**ARSL (Arylsulfatase L) in Homo sapiens**

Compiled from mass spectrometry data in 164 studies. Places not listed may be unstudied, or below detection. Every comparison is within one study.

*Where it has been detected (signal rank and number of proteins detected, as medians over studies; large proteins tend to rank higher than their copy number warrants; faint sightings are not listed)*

hepatocytes: no. 700 of 3500 (7 studies, 330 to 1400)
primary hepatocytes: no. 860 of 4900 (3 studies, 530 to 1100)
SW1463 cells: no. 1300 of 8600 (1 study)
Huh7 cells: no. 1400 of 7900 (6 studies, 1100 to 2600)
hESC-derived organoids: no. 1400 of 7200 (1 study)
hepatocyte spheroids: no. 940 of 3200 (3 studies, 640 to 1900)
liver: no. 1300 of 4700 (21 studies, middle half 1100 to 1800)
kidney tubules: no. 1500 of 5000 (1 study)
jejunal mucosa: no. 1700 of 6400 (1 study)
embryonic stem cells: no. 1800 of 7200 (3 studies, 1700 to 4600)
MKN45 cells: no. 1100 of 2400 (1 study)
Huh7 cells (Homo sapiens with SARS coronavirus): no. 1900 of 6500 (1 study)
exocrine pancreas: no. 1800 of 5800 (2 studies, 1100 to 2500)
jejunal enterocytes: no. 1800 of 6200 (1 study)
Huh7 cells (Homo sapiens with MERS coronavirus): no. 2000 of 6900 (1 study)
pancreas: no. 1900 of 6200 (3 studies, 920 to 3400)
2102Ep cells: no. 1400 of 3200 (1 study)
liver spheroids: no. 2000 of 5900 (1 study)
pancreatic islets: no. 2000 of 5800 (2 studies, 920 to 3100)
liver metastasis: no. 2200 of 7000 (1 study)
Caco-2 cells (Homo sapiens with Severe acute respiratory syndrome coronavirus 2): no. 2000 of 5900 (2 studies, 1800 to 2300)
kidney cortex: no. 2100 of 6200 (1 study)
A549-hACE2 cells: no. 2200 of 6700 (1 study)
colon organoids: no. 2500 of 7500 (1 study)
intestinal organoid monolayers (Homo sapiens with microbial community): no. 2300 of 6300 (1 study)
A549-hACE2 cells (Homo sapiens with Severe acute respiratory syndrome coronavirus 2): no. 2400 of 6700 (1 study)
induced hepatocytes: no. 2300 of 5900 (1 study)
iPSC-derived cardiomyocytes: no. 2400 of 6200 (3 studies, 1600 to 4100)
Caco-2 cells: no. 2100 of 4900 (4 studies, 890 to 2400)
kidney: no. 2000 of 4200 (2 studies, 1900 to 2100)
HepG2 cells: no. 2500 of 6700 (17 studies, middle half 2300 to 3300)
VL-17A cells: no. 2400 of 6100 (1 study)
intestine: no. 1600 of 2600 (1 study)
kidney tubulointerstitium: no. 2700 of 6800 (1 study)
colorectal tumor: no. 2500 of 6100 (3 studies, 2000 to 2600)
A549 cells (Homo sapiens with Influenza A virus): no. 3100 of 8600 (3 studies, 3000 to 3500)
metastatic pancreatic ductal adenocarcinoma tumor: no. 2800 of 7000 (1 study)
HepaRG cells: no. 1700 of 2400 (1 study)
UMRC-2 cells: no. 1600 of 2400 (1 study)
Huh7 cells (Homo sapiens with Severe acute respiratory syndrome coronavirus 2): no. 2600 of 5900 (2 studies, 2600 to 2700)
exocrine pancreas parenchyma: no. 1700 of 2500 (1 study)
C3A cells: no. 2100 of 3400 (1 study)
A549 cells: no. 2900 of 6900 (21 studies, middle half 2300 to 3300)
A549-ACE2 cells (Homo sapiens with Severe acute respiratory syndrome coronavirus 2): no. 2700 of 6000 (2 studies, 2700 to 2800)
A549-ACE2 cells: no. 2700 of 6000 (2 studies, 2500 to 2900)
hepatocyte-like cells: no. 2000 of 3300 (1 study)
jejunal enteroids: no. 3000 of 6700 (1 study)
HepAD38 cells: no. 2400 of 4400 (1 study)
induced pluripotent stem cells: no. 3200 of 7800 (4 studies, 1800 to 6400)
stem cell-derived islets: no. 2500 of 4700 (1 study)
RCC4 cells: no. 3000 of 6300 (1 study)
A549-ACE2 cells (Homo sapiens with Severe acute respiratory syndrome-related coronavirus): no. 2800 of 5700 (1 study)
Calu-3 cells: no. 3300 of 7400 (2 studies, 3000 to 3600)
JHOC-5 cells: no. 3300 of 6900 (2 studies, 2900 to 3700)
colon goblet cells: no. 3400 of 6800 (1 study)
Calu-3 cells (Homo sapiens with Severe acute respiratory syndrome coronavirus 2): no. 3600 of 7400 (3 studies, 3100 to 5200)
iPSC-derived astrocytes: no. 3200 of 6100 (2 studies, 2600 to 3800)
rectal cancer: no. 2600 of 4000 (1 study)
colorectal adenoma: no. 3000 of 5200 (2 studies, 2700 to 3400)
MEL202 R625G-DEG cells: no. 3800 of 7900 (1 study)
bile duct: no. 2900 of 4600 (1 study)
293T cells (Homo sapiens with Severe acute respiratory syndrome coronavirus 2): no. 3800 of 7600 (1 study)
colon: no. 3300 of 5600 (2 studies, 2200 to 4400)
WM239A cells: no. 3800 of 7200 (1 study)
GP2d cells: no. 3700 of 6700 (1 study)
A549 cells (Homo sapiens with Human adenovirus C serotype 5): no. 3400 of 5600 (1 study)
293T cells: no. 3900 of 7600 (1 study)
transplanted colon organoids: no. 3200 of 4700 (1 study)
pluripotent stem cells: no. 3600 of 5600 (1 study)
lung adenocarcinoma cells: no. 4100 of 7100 (2 studies, 3000 to 5200)
iPSC-derived cardiac cells: no. 4000 of 6800 (1 study)
patient-derived tumoroids: no. 4000 of 6600 (1 study)
lentoid bodies: no. 4800 of 8700 (1 study)
lung: no. 4900 of 8800 (1 study)
colorectal cancer organoids: no. 4100 of 6200 (1 study)
pancreatic tumor: no. 4800 of 8200 (2 studies, 4700 to 4800)
glioma stem cells: no. 4400 of 7000 (1 study)
GAMG cells: no. 4500 of 7000 (2 studies, 4100 to 4800)
TT cells: no. 4900 of 8100 (1 study)
SK-MEL-2 cells: no. 4400 of 6600 (1 study)
embryoid bodies: no. 5300 of 8900 (1 study)
pancreatic neuroendocrine neoplasm: no. 4800 of 7000 (1 study)
blood outgrowth endothelial cells: no. 5300 of 8300 (1 study)
HT-29 cells: no. 5700 of 9400 (2 studies, 5300 to 6100)
gastric cancer cell lines: no. 5200 of 7500 (1 study)
induced neurons: no. 5300 of 7600 (1 study)
foreskin fibroblasts: no. 5800 of 8800 (1 study)
HUVEC: no. 5700 of 8500 (1 study)
SK-MEL-147 cells: no. 5500 of 8000 (1 study)
MIA PaCa-2 cells: no. 5700 of 8600 (1 study)
aortic endothelial cells: no. 5800 of 8600 (1 study)
HT-1080 cells: no. 5700 of 8200 (1 study)
1321N1 cells: no. 6700 of 11000 (1 study)
SK-MEL-28 cells: no. 7500 of 11000 (1 study)

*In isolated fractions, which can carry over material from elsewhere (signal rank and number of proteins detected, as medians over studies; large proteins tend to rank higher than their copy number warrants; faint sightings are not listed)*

liver, microsomes: no. 280 of 3800 (1 study)
A549 cells, late endosomes (Homo sapiens with Influenza A virus): no. 780 of 7200 (1 study)
liver, low-speed pellet: no. 590 of 3600 (1 study)
Caco-2 cells, membranes: no. 550 of 2600 (1 study)
A549 cells, early endosomes (Homo sapiens with Influenza A virus): no. 1900 of 7400 (1 study)

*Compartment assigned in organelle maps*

endoplasmic reticulum (UniProt gives Golgi): A549 cells

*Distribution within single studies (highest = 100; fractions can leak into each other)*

liver cancer cell lines 100, kidney cancer cell lines 38, large intestine cancer cell lines 23, biliary tract cancer cell lines 23, down to pleura cancer cell lines 4
CAL-51 cells 100, HCC1143 cells 89, HCC38 cells 49, BT-20 cells 47, down to T47D cells 39
embryonic stem cells 100, embryoid bodies 75, foreskin fibroblasts 57
2102Ep cells 100, embryonic stem cells 29
Caco-2 cells membranes 100
Huh7 cells 100, HuH-6 cells 51, HepG2 cells 33, HLF cells 16, down to PH5CH hepatocytes 1
Huh7 cells 100, Huh-6 cells 51, HepG2 cells 33, HLF cells 16, down to PH5CH-LTm cells 1

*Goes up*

replicative senescent vs proliferative, in NP-40-soluble fraction of human IMR90 lung fibroblasts: 1.8× (n=4)
basal-out suspension culture vs Matrigel culture, both in differentiation medium for 6 days, in human jejunal enteroids derived from adult stem cells: 2.1× (n=4)
CTCF degradation by IAA (48 h) vs untreated, in human SEM B-cell acute lymphoblastic leukemia cells carrying an auxin-inducible degron on CTCF: 1.5× (n=3)

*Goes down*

perihilar cholangiocarcinoma vs intrahepatic cholangiocarcinoma on normal liver, in fresh-frozen tumour tissue from patients with liver or bile duct cancers: 6.8× (n=5)
3D culture vs 2D culture, in human C3A hepatocellular carcinoma cells: 1.6× (n=3)
alpha variant SARS-CoV-2 (7 days) vs not infected, in human Calu-3 lung adenocarcinoma cells: 1.4× (n=3)
interferon gamma (600 ng/ml, 48 h) vs DMSO vehicle control, in colorectal cancer patient-derived organoid cells expanded in culture: 1.6× (n=3)
embryoid body differentiation vs undifferentiated stem cells, in embryoid bodies differentiated from human HS980 embryonic stem cells vs human HS980 embryonic stem cells: 1.4× (n=3)
neoplastic parenchyma vs histologically healthy acinar parenchyma, in microdissected parenchymal regions of pancreas from pancreatic ductal adenocarcinoma patients: 4× (n=9)
HNF4A DNA-binding domain deletion vs wild type, at day 16, in immature hepatocytes (day 16 of differentiation) derived from human embryonic stem cells: 3.3× (n=4)
Crohn's disease vs healthy control, in intestinal biopsies (ileum or colon) from newly diagnosed, treatment-naive patients and healthy controls: 2.4× (n=67)
apical-out suspension culture vs Matrigel culture, both in differentiation medium for 6 days, in human jejunal enteroids derived from adult stem cells: 2.3× (n=4)
hepatocellular carcinoma tumor vs adjacent non-tumor tissue, in liver tissue from patients with hepatocellular carcinoma: 2.6× (n=124)
lymphocyte-rich hepatocellular carcinoma vs adjacent normal tissue, in formalin-fixed paraffin-embedded liver tissue from patients with hepatocellular carcinoma: 1.8× (n=13)
squamous cell carcinoma vs adenocarcinoma, in early-stage non-small cell lung cancer tumours: 1.8× (n=32)
large cell carcinoma vs adenocarcinoma, in early-stage non-small cell lung cancer tumours: 1.4× (n=22)
large cell neuroendocrine carcinoma vs adenocarcinoma, in early-stage non-small cell lung cancer tumours: 1.5× (n=10)
acidic pH 6.4 vs pH 7.4, both in hypoxia, in human SW1222 colorectal cancer cells: 1.7× (n=3)

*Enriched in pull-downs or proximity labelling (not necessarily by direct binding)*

HA-calnexin pull-down vs HA tag alone, mock-infected, in anti-HA pull-downs from human A549 cells constitutively expressing HA-tagged proteins: quantified only in CNX mock (n=4)
HA-SARS-CoV-2 ORF8 pull-down vs control pull-down, in anti-HA pull-downs from human A549 cells expressing HA-tagged viral proteins: quantified only in SARS2 ORF8 (n=4)

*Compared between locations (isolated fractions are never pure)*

embryonal carcinoma cells vs foreskin fibroblasts, in Homo sapiens: quantified only in EC cells (n=3)
late vs early endosomes, infected without amphotericin B, in Homo sapiens A549 cells: 3× higher (n=3)
isolated cerebral vessels vs bulk cortical tissue, in cortical brain tissue of healthy adult humans: 37× higher (n=4)
foreskin fibroblasts vs HS980 embryonic stem cells, in Homo sapiens: 1.7× lower (n=3)
HepG2 cells vs PH5CH hepatocytes, in Homo sapiens: 24× higher (n=3)
HLE cells vs PH5CH hepatocytes, in Homo sapiens: 8.2× higher (n=3)
islets vs exocrine tissue, non-pregnant, in Homo sapiens: 3.3× lower (n=6)